== Golgi membrane protein 1 (GOLM1) in Homo sapiens (entries 1 to 291 of 873) ==

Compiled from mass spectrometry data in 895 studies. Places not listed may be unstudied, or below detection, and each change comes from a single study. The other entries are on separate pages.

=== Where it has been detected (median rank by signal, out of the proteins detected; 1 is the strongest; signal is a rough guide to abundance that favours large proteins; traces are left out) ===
sweat	#38 of 920 (2 studies, 36 to 40)
tear fluid and conjunctival cells	#120 of 1100 (1 study)
mammary xenograft tumor (Homo sapiens with Mus musculus)	#390 of 8100 (1 study)
gastric tumor tissue	#180 of 1500 (1 study)
tear fluid	#260 of 2400 (7 studies, 120 to 1100)
semen	#150 of 720 (1 study)
RERF-LC-KJ cells	#320 of 3300 (1 study)
urine	#180 of 900 (13 studies, middle half 140 to 250)
bronchoalveolar lavage fluid	#210 of 910 (3 studies, 120 to 370)
sputum	#230 of 960 (5 studies, 200 to 290)
colon goblet cells	#620 of 6800 (1 study)
KMS-34 cells	#540 of 4700 (1 study)
nasal secretions	#300 of 1400 (1 study)
prostate cancer organoids	#680 of 7100 (1 study)
TT cells	#720 of 8100 (1 study)
VCaP cells	#660 of 6300 (2 studies, 470 to 850)
pancreatic tumor epithelium	#480 of 3200 (1 study)
cerebrospinal fluid	#260 of 860 (23 studies, middle half 230 to 340)
ocular surface	#370 of 1600 (1 study)
bronchoalveolar lavage fluid (Homo sapiens with Severe acute respiratory syndrome coronavirus 2)	#260 of 720 (1 study)
ABC-1 cells	#560 of 3300 (1 study)
saliva	#280 of 780 (10 studies, middle half 260 to 350)
amniotic fluid cells	#420 of 1800 (3 studies, 260 to 1300)
MCF7 and T47D cells	#860 of 7400 (1 study)
proximal tubular epithelial cells	#810 of 6400 (1 study)
stem cell-derived cerebral organoids	#790 of 5600 (1 study)
uterine fluid	#530 of 2400 (1 study)
breast milk	#240 of 460 (1 study)
Huh7 cells (Homo sapiens with MERS coronavirus)	#910 of 6900 (1 study)
pancreas	#880 of 6200 (3 studies, 450 to 2000)
stem cell-derived islets	#770 of 4700 (1 study)
embryonic stem cells	#950 of 7100 (6 studies, 800 to 2400)
3D intestinal model	#370 of 1100 (1 study)
differentiated neural progenitor cells	#870 of 5900 (1 study)
blood plasma	#310 of 740 (4 studies, 150 to 560)
bile duct	#780 of 4600 (1 study)
aqueous humor	#350 of 940 (4 studies, 300 to 420)
hESC-derived organoids	#1000 of 7200 (1 study)
H441 cells	#1000 of 7600 (3 studies, 600 to 1600)
Calu-3 cells	#1100 of 7400 (2 studies, 770 to 1300)
Huh7 cells (Homo sapiens with SARS coronavirus)	#990 of 6500 (1 study)
GSC456 glioblastoma stem cells	#1000 of 7000 (1 study)
tumor	#980 of 6200 (1 study)
Flp-In T-REx 293 cells	#1200 of 8300 (1 study)
K029A cells	#1100 of 6600 (1 study)
1411H cells	#590 of 2100 (1 study)
H460 cells	#720 of 3000 (1 study)
N/TERT-1 keratinocytes	#1100 of 6900 (1 study)
MKN45 cells	#660 of 2400 (1 study)
Mast97 cells	#1300 of 8700 (1 study)
iPSC-derived neural cells	#1300 of 8300 (1 study)
embryoid bodies	#1200 of 7200 (1 study)
pancreatic tumor	#1000 of 5100 (4 studies, 850 to 1500)
vitreous humor	#360 of 600 (2 studies, 330 to 380)
pancreatic cancer cells	#1200 of 6300 (3 studies, 510 to 4200)
Capan-2 cells	#730 of 2400 (3 studies, 530 to 1100)
honeycomb cyst airway	#880 of 3500 (1 study)
bone marrow mesenchymal stem cells	#1300 of 7100 (1 study)
3D intestinal model (Homo sapiens with Entamoeba histolytica)	#530 of 1200 (1 study)
Calu-3 cells (Homo sapiens with Severe acute respiratory syndrome coronavirus 2)	#1300 of 7400 (3 studies, 800 to 2600)
MAST109 cells	#1400 of 8700 (1 study)
enteroids	#1200 of 6300 (1 study)
skull	#1100 of 5100 (1 study)
pancreatic neuroendocrine neoplasm	#1300 of 7000 (1 study)
Ishikawa cells	#1100 of 5400 (2 studies)
EBC-1 cells	#1100 of 5000 (2 studies, 1000 to 1200)
prostate tumor orthograft (Homo sapiens with Mus musculus)	#870 of 3000 (1 study)
breast tumor	#1100 of 4400 (6 studies, 640 to 1600)
H1944 cells	#830 of 2700 (1 study)
RKO cells	#1300 of 7000 (5 studies, 840 to 2100)
HCT-15 cells	#1200 of 5900 (2 studies, 700 to 1800)
KCNR cells	#1500 of 8700 (1 study)
hepatic progenitor cells	#960 of 3400 (1 study)
HPAF-II cells	#870 of 2700 (3 studies, 820 to 1600)
osteoblasts	#1400 of 7100 (1 study)
renal proximal tubular epithelial cells	#1500 of 7500 (1 study)
intestine	#790 of 2200 (1 study)
synovial membrane	#1400 of 7000 (1 study)
OECM-1 cells	#1400 of 6700 (1 study)
QH cells	#1000 of 3500 (1 study)
esophagus	#1300 of 5800 (3 studies, 460 to 1300)
renal proximal tubular epithelial cells (Homo sapiens with BK polyomavirus)	#1500 of 7500 (1 study)
KYSE-270 cells	#1600 of 8300 (1 study)
BT-549 cells	#1300 of 5900 (4 studies, 860 to 2300)
colon mucosa	#1100 of 3700 (4 studies, 630 to 2100)
pancreatic β-like cell spheroids	#860 of 2400 (1 study)
NCI-H929 cells	#1600 of 8500 (1 study)
kidney tubular epithelial cells	#1700 of 9200 (1 study)
vertebra	#1400 of 5700 (1 study)
SU.86.86 cells	#1600 of 7900 (1 study)
lung	#1700 of 8800 (3 studies, 750 to 4500)
gastric cancer cell lines	#1600 of 7500 (1 study)
MCF7-TR cells	#650 of 1300 (1 study)
NUGC-4 cells	#880 of 2300 (1 study)
prostate	#930 of 2500 (3 studies, 610 to 1600)
pancreatic islets	#1300 of 4700 (3 studies, 1100 to 2600)
nasal epithelium ALI culture	#1200 of 4300 (1 study)
colorectal cancer organoids	#1500 of 6200 (3 studies, 250 to 2500)
lentoid bodies	#1700 of 8700 (1 study)
NT2-D1 cells	#1300 of 4800 (1 study)
BT-20 cells	#1700 of 8100 (1 study)
patient-derived tumoroids	#1600 of 6600 (1 study)
OE33 cells	#1300 of 4600 (2 studies, 910 to 1700)
PSN1 cells	#1800 of 8900 (1 study)
colon	#1300 of 4400 (7 studies, 510 to 1400)
induced hepatocytes	#1500 of 5900 (1 study)
pancreatic duct-like organoids	#1400 of 5200 (2 studies)
A549 cells (Homo sapiens with Simian adenovirus Y25 with Severe acute respiratory syndrome coronavirus 2)	#1600 of 6400 (1 study)
SK-BR-3 cells	#1500 of 5600 (3 studies, 980 to 1900)
tumor pericytes	#1500 of 5600 (1 study)
hepatocyte-like cells	#1200 of 3300 (1 study)
pancreatic stroma	#1500 of 5300 (1 study)
induced pluripotent stem cells	#1700 of 7200 (19 studies, middle half 1400 to 1900)
valve interstitial cells	#1800 of 7600 (1 study)
A1847 cells	#1400 of 4400 (1 study)
osteosarcoma cells	#1700 of 7100 (1 study)
DAOY cells	#1700 of 7000 (1 study)
Huh7 cells (Homo sapiens with Severe acute respiratory syndrome coronavirus 2)	#1600 of 5900 (2 studies, 1200 to 2000)
germinal vesicle oocytes	#1600 of 6000 (1 study)
ovarian carcinoma	#1400 of 4400 (1 study)
CD4+CCR6+ T cells	#1500 of 5000 (1 study)
metastatic pancreatic ductal adenocarcinoma tumor	#1800 of 7000 (1 study)
cultured cancer cells	#2000 of 8300 (1 study)
colon organoids	#1600 of 5400 (2 studies, 1500 to 1600)
pelvis bone marrow	#1600 of 5500 (1 study)
cholangiocytes	#1900 of 7500 (1 study)
cortical organoids	#1500 of 4900 (3 studies, 1400 to 1800)
LNCaP AI cells	#1800 of 6700 (1 study)
iPSC-derived astrocytes (Homo sapiens with JC polyomavirus)	#1900 of 7600 (1 study)
KBM-7 cells	#1900 of 7500 (1 study)
lung airway cells	#840 of 1500 (1 study)
cartilage chondrocytes	#1200 of 3100 (1 study)
GP2d cells	#1700 of 6200 (1 study)
RC-K8 cells	#2000 of 7800 (1 study)
LS1034 cells	#2000 of 7900 (1 study)
ovarian clear cell carcinoma cells	#1800 of 6100 (1 study)
luminal progenitor cells	#1800 of 5800 (1 study)
mesenchymal stem cells	#1800 of 6300 (1 study)
nasal epithelium ALI culture (Homo sapiens with Severe acute respiratory syndrome coronavirus 2)	#1500 of 4300 (1 study)
CFPAC-1 cells	#1100 of 2300 (1 study)
iPSC-derived cardiomyocytes	#2100 of 8500 (2 studies, 1600 to 2700)
adrenal gland	#1700 of 5600 (2 studies, 1600 to 1800)
iPSC-derived cardiac cells	#1900 of 6800 (1 study)
foreskin fibroblasts	#2000 of 7200 (1 study)
jejunal enteroids	#1900 of 6700 (1 study)
1BR3-hTERT cells	#2100 of 7400 (1 study)
22Rv1 cells	#1700 of 5100 (5 studies, 1400 to 3500)
SK-MEL-28 cells	#2000 of 7000 (2 studies, 1800 to 2200)
BeWo b30 cells	#1500 of 4000 (1 study)
liver spheroids	#1900 of 5900 (1 study)
pericytes (Homo sapiens with Severe acute respiratory syndrome coronavirus 2)	#2000 of 6500 (1 study)
Huh7 cells	#2100 of 7200 (9 studies, middle half 1700 to 4000)
fibroblasts (Homo sapiens with Murine respirovirus)	#2100 of 7300 (1 study)
proximal colon	#970 of 1600 (1 study)
MFM223 and MDA-MB-231 cells	#2100 of 6900 (1 study)
SK-OV-3 cells	#1500 of 3900 (3 studies, 1500 to 3100)
HCCLM3 cells	#1900 of 5800 (1 study)
A549 cells (Homo sapiens with Influenza A virus)	#2300 of 8800 (2 studies, 1300 to 3400)
KM12SM cells	#2000 of 6700 (1 study)
H1975 cells	#1400 of 3000 (1 study)
LM2 cells	#2100 of 7400 (1 study)
kidney	#2000 of 6400 (1 study)
distal colon	#1000 of 1600 (1 study)
OE19 cells	#1400 of 3200 (1 study)
differentiated neurons	#1400 of 3200 (1 study)
SNU-423 cells	#2100 of 6600 (1 study)
HPAC cells	#1200 of 2400 (3 studies, 770 to 1500)
SEM cells	#2300 of 8100 (1 study)
telencephalic organoids	#2000 of 5900 (1 study)
thyroid	#1100 of 1900 (1 study)
MDA-MB-435 cells	#1200 of 2000 (1 study)
Caco-2 cells	#1900 of 5200 (3 studies, 1400 to 2700)
hepatic stellate cells	#2100 of 6400 (1 study)
intestinal organoid monolayers (Homo sapiens with microbial community)	#2100 of 6300 (1 study)
rectal cancer	#1600 of 4000 (1 study)
A673 cells	#2100 of 6300 (1 study)
OV231 cells	#2200 of 7200 (1 study)
HCT116 cells	#2000 of 5700 (28 studies, middle half 1700 to 2300)
colorectal tumor	#1900 of 5100 (4 studies, 1500 to 2500)
testis	#2000 of 5700 (1 study)
liver sinusoidal endothelial cells	#2200 of 6800 (1 study)
pericytes (Homo sapiens with Human immunodeficiency virus 1 with Severe acute respiratory syndrome coronavirus 2)	#2100 of 6500 (1 study)
A-498 cells	#1900 of 5300 (2 studies, 1600 to 2200)
DKFZ-BT40 cells	#2000 of 5600 (1 study)
Hs 578T cells	#2000 of 5800 (1 study)
choroid plexus organoids	#2100 of 6300 (1 study)
LNCaP cells	#2100 of 6000 (7 studies, 760 to 3600)
U251 cells	#2200 of 6600 (2 studies, 1600 to 2700)
hTERT RPE-1 cells	#2300 of 7100 (3 studies, 1400 to 4500)
iPSC-derived neuronal cells	#2300 of 7600 (1 study)
2-cell embryo	#2100 of 6100 (1 study)
BxPC-3 cells	#1300 of 2400 (1 study)
ARPE-19 cells	#2500 of 8300 (1 study)
SNU-C5 cells	#2400 of 8000 (1 study)
bone marrow stromal stem cells	#1600 of 3700 (1 study)
DKFZ-BT66 cells	#2100 of 5700 (1 study)
giant cell tumor of bone cells	#2300 of 7000 (1 study)
A375R cells	#2100 of 5600 (1 study)
SUIT-2 cells	#1300 of 2300 (2 studies, 1200 to 1400)
prefrontal cortex	#2500 of 8500 (1 study)
AGS cells	#2200 of 6400 (2 studies, 2100 to 2300)
LS180 cells	#2900 of 11000 (1 study)
kidney tubulointerstitium	#2300 of 6800 (1 study)
SNU-C5 cells (Homo sapiens with Escherichia coli)	#2700 of 9100 (1 study)
SKOV3-IP1 cells	#2200 of 6300 (1 study)
cultured breast cell line	#2300 of 6900 (1 study)
neurons	#2100 of 5800 (1 study)
fibroblasts	#2400 of 7000 (4 studies, 2000 to 2800)
nasal mucosa	#1800 of 4000 (1 study)
naive pluripotent stem cells	#1900 of 4300 (1 study)
RMG-1 cells	#1400 of 2500 (1 study)
midbrain organoids	#1900 of 4400 (2 studies, 1600 to 2200)
SW1990 cells	#2400 of 7000 (1 study)
induced neurons	#2500 of 7600 (3 studies, 1800 to 3100)
T-REx-293 cells	#2500 of 7100 (2 studies, 2100 to 2800)
lung tumor	#2000 of 4700 (5 studies, 870 to 3000)
A549-hACE2 cells	#2400 of 6700 (1 study)
OVCAR-3 cells	#2800 of 8700 (2 studies, 2100 to 3400)
MDA-MB-231 cells	#2200 of 5600 (24 studies, middle half 1600 to 2700)
ileum	#1800 of 3500 (1 study)
double-positive cells	#2300 of 5800 (1 study)
A549-hACE2 cells (Homo sapiens with Severe acute respiratory syndrome coronavirus 2)	#2500 of 6700 (1 study)
ascending colon	#1500 of 2300 (1 study)
HMC3 cells	#2700 of 8100 (2 studies, 1800 to 3700)
OCI-AML5 cells	#2400 of 5900 (1 study)
A431 cells	#2700 of 7900 (3 studies, 2400 to 3200)
MEL202 R625G-DEG cells	#2700 of 7900 (1 study)
RCC4 cells	#2400 of 6300 (1 study)
JJN-3 cells	#2800 of 8400 (1 study)
OCI-AML2 cells	#2200 of 5200 (2 studies, 1800 to 2700)
pericytes	#2500 of 6500 (1 study)
lung adenocarcinoma cells	#2600 of 7100 (2 studies, 1900 to 3300)
ovarian tumor	#2600 of 7300 (3 studies, 1300 to 4400)
PC-3 cells	#2600 of 6900 (7 studies, 1300 to 5000)
pancreatic ductal adenocarcinoma xenograft (Homo sapiens with Mus musculus)	#1600 of 2800 (1 study)
pelvis	#2300 of 5400 (1 study)
PL45 cells	#1500 of 2500 (1 study)
cerebral organoids	#2400 of 6100 (7 studies, 1700 to 4100)
exocrine pancreas parenchyma	#1600 of 2500 (1 study)
HT-29 cells	#2700 of 7500 (5 studies, 1400 to 3400)
Panc 10.05 cells	#2300 of 5500 (1 study)
U937 cells	#2300 of 5400 (4 studies, 1400 to 3700)
DLD-1 cells	#2800 of 7800 (4 studies, 1900 to 4000)
A549-ACE2 cells (Homo sapiens with Severe acute respiratory syndrome coronavirus 2)	#2400 of 5700 (3 studies, 1400 to 3000)
iPSC-derived neurons	#2600 of 6600 (3 studies, 2400 to 5100)
SW480 cells	#2600 of 6900 (7 studies, 1300 to 4000)
aortic smooth muscle cells	#2300 of 5300 (1 study)
intestinal epithelial cell monolayers	#2300 of 5500 (1 study)
RPE1 cells	#2300 of 5100 (2 studies, 2000 to 2600)
MDA-MB-468 cells	#2600 of 6700 (3 studies, 2000 to 3000)
HaCaT cells	#2700 of 7100 (4 studies, 1200 to 4000)
GAMG cells	#2700 of 7400 (1 study)
NB1 cells	#2900 of 8300 (2 studies, 2400 to 3400)
Caco-2 cells (Homo sapiens with Severe acute respiratory syndrome coronavirus 2)	#2300 of 5100 (4 studies, 1500 to 2600)
HBEC3-KT cells	#2200 of 4600 (1 study)
A549-ACE2 cells	#2400 of 5700 (3 studies, 1000 to 3000)
DU145 cells	#2600 of 6200 (2 studies, 2100 to 3000)
NB4 cells	#2500 of 6000 (1 study)
A549 cells (Homo sapiens with Severe acute respiratory syndrome coronavirus 2)	#2200 of 4500 (3 studies, 1400 to 3100)
Huh7 xenograft tumor (Homo sapiens with Mus musculus)	#2200 of 4400 (1 study)
iPSC-derived cardioids	#2200 of 4600 (1 study)
PLB-985 cells	#2500 of 5900 (1 study)
frontal lobe	#1800 of 2900 (1 study)
iPS cells	#2000 of 3800 (4 studies, 2000 to 2600)
A549-ACE2 cells (Homo sapiens with Severe acute respiratory syndrome-related coronavirus)	#2500 of 5700 (1 study)
prostate cancer cells	#2800 of 7100 (3 studies, 550 to 2900)
HT-1080 cells	#2600 of 6200 (4 studies, 2400 to 2800)
granulosa cells	#2300 of 4600 (3 studies, 1900 to 2600)
WM239A cells	#2800 of 7200 (1 study)
ChiPS4 cells	#2100 of 3900 (1 study)
A549 cells (Homo sapiens with Human adenovirus C serotype 5)	#2500 of 5600 (1 study)
SQ20B cells	#1900 of 3200 (1 study)
HEK293 Flp-In cells	#3100 of 8400 (1 study)
HUVEC	#3100 of 8500 (3 studies, 2400 to 3800)
articular chondrocytes	#2900 of 7200 (1 study)
bladder cancer cell lines	#2300 of 4900 (1 study)
PEO1 cells	#2700 of 6300 (1 study)
A375 cells	#2600 of 6100 (9 studies, middle half 2100 to 2900)
pluripotent stem cells	#2600 of 5600 (1 study)
KM12 cells	#2500 of 5500 (2 studies, 1500 to 3600)
mesangial cells	#2800 of 6800 (1 study)
T47D cells	#2400 of 4800 (7 studies, 880 to 3500)
iPSC-derived midbrain dopaminergic neurons	#2900 of 6800 (2 studies, 2500 to 3200)
NCI-H1975 cells	#3100 of 7900 (1 study)
glioma stem cells	#3200 of 8500 (2 studies, 1600 to 4700)
pleura	#2600 of 5500 (1 study)
A549 cells	#2900 of 6900 (21 studies, middle half 1600 to 3600)
neural progenitor cells	#3000 of 7300 (3 studies, 2300 to 3700)
brain microvascular endothelial cells	#2400 of 4900 (5 studies, 1300 to 4100)
CHME3 cells	#2100 of 3800 (1 study)
iPSC-derived retinal pigment epithelium	#3000 of 7600 (1 study)